## Ischemia-reperfusion injury versus sham surgery in kidneys of male mice on a control diet (1 to 229 of 458)

Male mice eating a standard diet had the blood supply to the kidney temporarily clamped and then restored, a surgical model of acute kidney injury also relevant to transplantation. Kidneys were compared with those of sham-operated mice, whose kidneys were exposed but not clamped.

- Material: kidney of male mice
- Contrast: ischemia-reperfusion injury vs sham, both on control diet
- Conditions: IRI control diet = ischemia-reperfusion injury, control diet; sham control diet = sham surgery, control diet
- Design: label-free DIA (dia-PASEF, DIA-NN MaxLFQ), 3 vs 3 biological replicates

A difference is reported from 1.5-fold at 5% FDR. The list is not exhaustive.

Of 5730 proteins tested, 340 were higher and 118 lower in “IRI control diet” than in “sham control diet”.

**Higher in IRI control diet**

| gene | protein name | fold change |
| --- | --- | --- |
| Saa1 | Serum amyloid A-1 protein | 96x |
| Lcn2 | Neutrophil gelatinase-associated lipocalin | 93x |
| Krt20 | Keratin, type I cytoskeletal 20 | 20x |
| Serpina3n | Serine protease inhibitor A3N | 20x |
| Mup17 | Major urinary protein 17 | 20x |
| S100a9 | Protein S100-A9 | 18x |
| Hp | Haptoglobin | 17x |
| Mup3 | Major urinary protein 3 | 17x |
| Apcs | Serum amyloid P-component | 16x |
| Pdk4 | [Pyruvate dehydrogenase (acetyl-transferring)] kinase isozyme 4, mitochondrial | 15x |
| Mup20 | Major urinary protein 20 | 15x |
| Ngp | Neutrophilic granule protein | 14x |
| Srxn1 | Sulfiredoxin-1 | 13x |
| Chil3 | Chitinase-like protein 3 | 13x |
| Hmox1 | Heme oxygenase 1 | 10x |
| Mup18/Mup6/Mup11 | Major urinary protein 18 | 9.8x |
| Chia | Acidic mammalian chitinase | 7.8x |
| Amy1 | Alpha-amylase 1 | 7.7x |
| Itih4 | Inter alpha-trypsin inhibitor, heavy chain 4 | 7.5x |
| Fetub | Fetuin-B | 7.5x |
| Ltf | Lactotransferrin | 6.6x |
| Adamts1 | A disintegrin and metalloproteinase with thrombospondin motifs 1 | 6.4x |
| Flnc | Filamin-C | 5.9x |
| Cyp2a5 | Cytochrome P450 2A5 | 5.6x |
| Agt | Angiotensinogen | 5.6x |
| Vtn | Vitronectin | 5.5x |
| Epha2 | Ephrin type-A receptor 2 | 5.4x |
| Serpina3m | Serine protease inhibitor A3M | 5.4x |
| Hmgcs2 | Hydroxymethylglutaryl-CoA synthase, mitochondrial | 5.4x |
| Alas1 | 5-aminolevulinate synthase, non-specific, mitochondrial | 5x |
| Retnlg | Resistin-like gamma | 4.4x |
| Ctsg | Cathepsin G | 4.3x |
| Apoc1 | Apolipoprotein C-I | 4.3x |
| Ambp | Protein AMBP | 4.2x |
| Sema3c | Semaphorin-3C | 4.1x |
| Ccn1 | CCN family member 1 | 3.8x |
| Krt8 | Keratin, type II cytoskeletal 8 | 3.8x |
| Arg2 | Arginase-2, mitochondrial | 3.7x |
| Cryab | Alpha-crystallin B chain | 3.6x |
| Fgg | Fibrinogen gamma chain | 3.6x |
| Qsox1 | Sulfhydryl oxidase 1 | 3.6x |
| Plg | Plasminogen | 3.5x |
| Sqstm1 | Sequestosome-1 | 3.5x |
| Fga | Fibrinogen alpha chain | 3.5x |
| Lgals3 | Galectin-3 | 3.4x |
| Sphk1 | Sphingosine kinase 1 | 3.4x |
| Cpb2 | Carboxypeptidase B2 | 3.4x |
| Clu | Clusterin | 3.4x |
| Pros1 | Vitamin K-dependent protein S | 3.3x |
| Hspb1 | Heat shock protein beta-1 | 3.2x |
| Hpx | Hemopexin | 3.2x |
| Plat | Tissue-type plasminogen activator | 3.2x |
| Zfp36l1 | mRNA decay activator protein ZFP36L1 | 3.2x |
| Ang | Angiogenin | 3.1x |
| Itih3 | Inter-alpha-trypsin inhibitor heavy chain H3 | 3.1x |
| Gprc5a | Retinoic acid-induced protein 3 | 3.1x |
| Fgb | Fibrinogen beta chain | 3.1x |
| Thbs1 | Thrombospondin-1 | 3x |
| Plau | Urokinase-type plasminogen activator | 3x |
| Tnc | Tenascin | 2.9x |
| Sting1 | Stimulator of interferon genes protein | 2.9x |
| Tsc22d1 | TSC22 domain family protein 1 | 2.9x |
| Sfn | 14-3-3 protein sigma | 2.9x |
| Klk1 | Kallikrein-1 | 2.8x |
| Osmr | Oncostatin-M-specific receptor subunit beta | 2.8x |
| Acsl4 | Long-chain-fatty-acid--CoA ligase 4 | 2.8x |
| Noc3l | Nucleolar complex protein 3 homolog | 2.8x |
| Fth1 | Ferritin heavy chain | 2.7x |
| Crp | C-reactive protein | 2.7x |
| Psat1 | Phosphoserine aminotransferase | 2.7x |
| Cyp4a14 | Cytochrome P450 4A14 | 2.7x |
| Grn | Progranulin | 2.7x |
| Ccn2 | CCN family member 2 | 2.6x |
| Cldn4 | Claudin-4 | 2.6x |
| Frzb | Secreted frizzled-related protein 3 | 2.6x |
| C3 | Complement C3 | 2.5x |
| Chka | Choline kinase alpha | 2.5x |
| Abcb9 | ABC-type oligopeptide transporter ABCB9 | 2.4x |
| E2f4 | Transcription factor E2F4 | 2.4x |
| Akap12 | A-kinase anchor protein 12 | 2.4x |
| Mcl1 | Induced myeloid leukemia cell differentiation protein Mcl-1 homolog | 2.4x |
| Scgb1a1 | Uteroglobin | 2.3x |
| Utp18 | U3 small nucleolar RNA-associated protein 18 homolog | 2.3x |
| Ampd3 | AMP deaminase 3 | 2.3x |
| Lrrc41 | Leucine-rich repeat-containing protein 41 | 2.3x |
| Sgtb | Small glutamine-rich tetratricopeptide repeat-containing protein beta | 2.2x |
| Ctps1 | CTP synthase 1 | 2.2x |
| Serpina1b | Alpha-1-antitrypsin 1-2 | 2.2x |
| Ahsg | Alpha-2-HS-glycoprotein | 2.2x |
| Asns | Asparagine synthetase [glutamine-hydrolyzing] | 2.2x |
| UPF0415 | UPF0415 protein C7orf25 homolog | 2.2x |
| Serpina1a/Serpina1c | Alpha-1-antitrypsin 1-1 | 2.2x |
| Loxl2 | Lysyl oxidase homolog 2 | 2.2x |
| Axl | Tyrosine-protein kinase receptor UFO | 2.1x |
| Serpina10 | Protein Z-dependent protease inhibitor | 2.1x |
| Wapl | Wings apart-like protein homolog | 2.1x |
| Rtkn | Rhotekin | 2.1x |
| Nnt | NAD(P) transhydrogenase, mitochondrial | 2.1x |
| Sema7a | Semaphorin-7A | 2.1x |
| Msmo1 | Methylsterol monooxygenase 1 | 2.1x |
| Ncdn | Neurochondrin | 2.1x |
| Gpat3 | Glycerol-3-phosphate acyltransferase 3 | 2.1x |
| Cbr3 | Carbonyl reductase [NADPH] 3 | 2.1x |
| Thbd | Thrombomodulin | 2.1x |
| Eif2s3y | Eukaryotic translation initiation factor 2 subunit 3, Y-linked | 2.1x |
| Bag2 | BAG family molecular chaperone regulator 2 | 2.1x |
| Aldh1a7 | Aldehyde dehydrogenase, cytosolic 1 | 2.1x |
| Ctsl | Procathepsin L | 2.1x |

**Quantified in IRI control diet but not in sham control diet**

| symbol | protein name | replicates detected |
| --- | --- | --- |
| Saa2 | Serum amyloid A-2 protein | 3/3 |
| Mt2 | Metallothionein-2 | 3/3 |
| Reg3b | Regenerating islet-derived protein 3-beta | 3/3 |
| Havcr1 | Hepatitis A virus cellular receptor 1 homolog | 3/3 |
| Aldh1a2 | Retinal dehydrogenase 2 | 3/3 |
| Cyp24a1 | 1,25-dihydroxyvitamin D(3) 24-hydroxylase, mitochondrial | 3/3 |
| Jund | Transcription factor JunD | 3/3 |
| Serpine1 | Plasminogen activator inhibitor 1 | 3/3 |
| Cd177 | CD177 antigen | 3/3 |
| Myl11 | Myosin regulatory light chain 11 | 3/3 |
| Mmp9 | Matrix metalloproteinase-9 | 3/3 |
| Tmem252 | Transmembrane protein 252 | 3/3 |
| Mphosph10 | U3 small nucleolar ribonucleoprotein protein MPP10 | 3/3 |
| Tnfrsf1a | Tumor necrosis factor receptor superfamily member 1A | 3/3 |

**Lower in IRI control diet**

| gene | protein name | fold change |
| --- | --- | --- |
| Ttc36 | Tetratricopeptide repeat protein 36 | 5.5x |
| Kl | Klotho | 3.2x |
| Slc34a1 | Sodium-dependent phosphate transport protein 2A | 2.8x |
| Slc22a8 | Organic anion transporter 3 | 2.7x |
| Smim24 | Small integral membrane protein 24 | 2.6x |
| H2-Aa | H-2 class II histocompatibility antigen, A-B alpha chain | 2.5x |
| Pdzk1ip1 | PDZK1-interacting protein 1 | 2.5x |
| Gpc4 | Glypican-4 | 2.5x |
| Cd74 | H-2 class II histocompatibility antigen gamma chain | 2.4x |
| Ptprd | Receptor-type tyrosine-protein phosphatase delta | 2.4x |
| H2-Ab1 | H-2 class II histocompatibility antigen, A beta chain | 2.3x |
| Slc6a13 | Sodium- and chloride-dependent GABA transporter 2 | 2.2x |
| Pdcd4 | Programmed cell death protein 4 | 2.1x |
| Ca5a | Carbonic anhydrase 5A, mitochondrial | 2.1x |
| Grtp1 | Growth hormone-regulated TBC protein 1 | 2.1x |
| Eva1a | Protein eva-1 homolog A | 2.1x |
| Slco4c1 | Solute carrier organic anion transporter family member 4C1 | 2.1x |
| Slc2a2 | Solute carrier family 2, facilitated glucose transporter member 2 | 2x |
| P33monox | Putative monooxygenase p33MONOX | 2x |
| Slco3a1 | Solute carrier organic anion transporter family member 3A1 | 2x |
| Pcmtd2 | Protein-L-isoaspartate O-methyltransferase domain-containing protein 2 | 2x |
| C1qtnf3 | Complement C1q tumor necrosis factor-related protein 3 | 2x |
| Tmem178a | Transmembrane protein 178A | 2x |
| Lpl | Lipoprotein lipase | 2x |
| Slc22a6 | Solute carrier family 22 member 6 | 2x |
| Calm1/Calm2/Calm3 | Calmodulin-1 | 1.9x |
| Abca13 | ATP-binding cassette sub-family A member 13 | 1.9x |
| Bcat1 | Branched-chain-amino-acid aminotransferase, cytosolic | 1.9x |
| Cldn10 | Claudin-10 | 1.9x |
| Slc13a3 | Na(+)/dicarboxylate cotransporter 3 | 1.9x |
| Cckar | Cholecystokinin receptor type A | 1.9x |
| Alg14 | UDP-N-acetylglucosamine transferase subunit ALG14 | 1.9x |
| Cox7a2l | Cytochrome c oxidase subunit 7A2-like, mitochondrial | 1.9x |
| Dnajc12 | DnaJ homolog subfamily C member 12 | 1.9x |
| Slc22a1 | Solute carrier family 22 member 1 | 1.9x |
| Iqsec2 | IQ motif and SEC7 domain-containing protein 2 | 1.8x |
| Fgf1 | Fibroblast growth factor 1 | 1.8x |
| Pycr3 | Pyrroline-5-carboxylate reductase 3 | 1.8x |
| Slc25a16 | Solute carrier family 25 member 16 | 1.8x |
| Slc5a8 | Sodium-coupled monocarboxylate transporter 1 | 1.8x |
| Pth1r | Parathyroid hormone/parathyroid hormone-related peptide receptor | 1.8x |
| Slc22a7 | Solute carrier family 22 member 7 | 1.8x |
| Bad | Bcl2-associated agonist of cell death | 1.8x |
| Miox | Inositol oxygenase | 1.8x |
| Fads2 | Acyl-CoA 6-desaturase | 1.7x |
| Cyp2j5 | Cytochrome P450 2J5 | 1.7x |
| Dhrs3 | Short-chain dehydrogenase/reductase 3 | 1.7x |
| Acyp2 | Acylphosphatase-2 | 1.7x |
| Txnl4a | Thioredoxin-like protein 4A | 1.7x |
| Dhfr | Dihydrofolate reductase | 1.7x |
| Cyp51a1 | Lanosterol 14-alpha demethylase | 1.7x |
| Etnppl | Ethanolamine-phosphate phospho-lyase | 1.7x |
| Cyp2d9 | Cytochrome P450 2D9 | 1.7x |
| Slc19a1 | Reduced folate transporter | 1.7x |
| Nmrk1 | Nicotinamide riboside kinase 1 | 1.7x |
| Cyp7b1 | Cytochrome P450 7B1 | 1.7x |
| Gcnt1 | Beta-1,3-galactosyl-O-glycosyl-glycoprotein beta-1,6-N-acetylglucosaminyltransferase | 1.7x |
| Pah | Phenylalanine-4-hydroxylase | 1.7x |
| Coq8a | Atypical kinase COQ8A, mitochondrial | 1.7x |
| Amdhd1 | Probable imidazolonepropionase | 1.7x |
| Fah | Fumarylacetoacetase | 1.7x |
| Glul | Glutamine synthetase | 1.7x |
| Aspg | 60 kDa lysophospholipase | 1.7x |
| Slc2a4 | Solute carrier family 2, facilitated glucose transporter member 4 | 1.7x |
| Slc51b | Organic solute transporter subunit beta | 1.7x |
| Cltrn | Collectrin | 1.7x |
| Col4a4 | Collagen alpha-4(IV) chain | 1.7x |
| Slc22a13 | Solute carrier family 22 member 13 | 1.6x |
| Akr1c18 | Aldo-keto reductase family 1 member C18 | 1.6x |
| Ren1 | Renin-1 | 1.6x |
| Slc7a8 | Large neutral amino acids transporter small subunit 2 | 1.6x |
| Slc22a2 | Solute carrier family 22 member 2 | 1.6x |
| Ptprf | Receptor-type tyrosine-protein phosphatase F | 1.6x |
| Tmem150a | Transmembrane protein 150A | 1.6x |
| Mrps14 | Small ribosomal subunit protein uS14m | 1.6x |
| Cmip | C-Maf-inducing protein | 1.6x |
| Uqcc3 | Ubiquinol-cytochrome-c reductase complex assembly factor 3 | 1.6x |
| Hykk | Hydroxylysine kinase | 1.6x |
| Aacs | Acetoacetyl-CoA synthetase | 1.6x |
| Ghitm | Growth hormone-inducible transmembrane protein | 1.6x |
| Cox7b | Cytochrome c oxidase subunit 7B, mitochondrial | 1.6x |
| Ca4 | Carbonic anhydrase 4 | 1.6x |
| Gstm7 | Glutathione S-transferase Mu 7 | 1.6x |
| Enpp2 | Autotaxin | 1.6x |
| Atp5f1e | ATP synthase F(1) complex subunit epsilon, mitochondrial | 1.6x |
| Idi1 | Isopentenyl-diphosphate Delta-isomerase 1 | 1.6x |
| A1cf | APOBEC1 complementation factor | 1.6x |
| Ddo | D-aspartate oxidase | 1.6x |
| Dmtn | Dematin | 1.6x |
| Pnkd | Probable thioesterase PNKD | 1.6x |
| Sephs2 | Selenide, water dikinase 2 | 1.6x |
| Acy1 | Aminoacylase-1 | 1.6x |
| Lin7c | Protein lin-7 homolog C | 1.6x |
| Slc52a2 | Solute carrier family 52, riboflavin transporter, member 2 | 1.6x |
| Ptprk | Receptor-type tyrosine-protein phosphatase kappa | 1.6x |
| Pde4c | 3',5'-cyclic-AMP phosphodiesterase 4C | 1.6x |
| Egf | Pro-epidermal growth factor | 1.6x |
| Enpp5 | Ectonucleotide pyrophosphatase/phosphodiesterase family member 5 | 1.6x |
| Sdhaf4 | Succinate dehydrogenase assembly factor 4, mitochondrial | 1.6x |
| Rabl6 | Rab-like protein 6 | 1.6x |
| Pdzk1 | Na(+)/H(+) exchange regulatory cofactor NHE-RF3 | 1.5x |
| Hps5 | BLOC-2 complex member HPS5 | 1.5x |
| Rps28 | Small ribosomal subunit protein eS28 | 1.5x |
| Thnsl2 | Threonine synthase-like 2 | 1.5x |
| St8sia1 | Alpha-N-acetylneuraminide alpha-2,8-sialyltransferase | 1.5x |
| Cbs | Cystathionine beta-synthase | 1.5x |
| Ewsr1 | RNA-binding protein EWS | 1.5x |

Injury markers rise steeply, including Lcn2 (NGAL), the tubular damage marker Havcr1 (Kim-1, detected only after injury), Hmox1 and sulfiredoxin, along with neutrophil proteins such as S100a9, Ngp, lactotransferrin, Cd177 and Mmp9. Proximal tubule transporters and Klotho fall, consistent with loss of differentiated tubular function. Many increased proteins, such as haptoglobin, serum amyloid A and P and fetuin-B, are plasma or acute-phase proteins that reach the injured tissue from blood.